== Proteins co-purifying with MS2-tagged cheA mRNA from Escherichia coli minicells ==

Certain Escherichia coli strains divide close to their poles and release small minicells, which carry mainly polar cell contents. Cells coexpressed an MS2 coat protein–GFP fusion and the cheA transcript tagged with MS2-binding sites. Minicells were isolated, and the tagged RNA with its bound proteins was pulled down with anti-GFP antibodies. Pull-downs from cells expressing only the MS2-binding sites, with no mRNA attached, served as the comparison. CheA is the histidine kinase that relays signals from chemoreceptors to the flagellar motor.

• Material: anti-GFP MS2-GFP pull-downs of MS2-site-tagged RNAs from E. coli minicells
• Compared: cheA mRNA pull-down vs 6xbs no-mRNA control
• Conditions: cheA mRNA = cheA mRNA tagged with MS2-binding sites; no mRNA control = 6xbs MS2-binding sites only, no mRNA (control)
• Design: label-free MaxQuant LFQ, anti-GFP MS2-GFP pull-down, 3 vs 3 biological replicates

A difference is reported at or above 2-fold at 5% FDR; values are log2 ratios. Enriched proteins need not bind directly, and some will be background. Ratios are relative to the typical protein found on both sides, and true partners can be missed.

Of 917 proteins tested, 2 were enriched.

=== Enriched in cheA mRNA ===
Gene,Log2 ratio,Consistent replicates
cheA,+1.9,3/3
trg,+1.6,3/3

CheA, encoded by the tagged transcript, and the chemoreceptor Trg are both parts of the chemosensory arrays that cluster at the cell poles. Trg is also enriched in captures of another polar mRNA, which suggests it associates with polar transcripts more generally.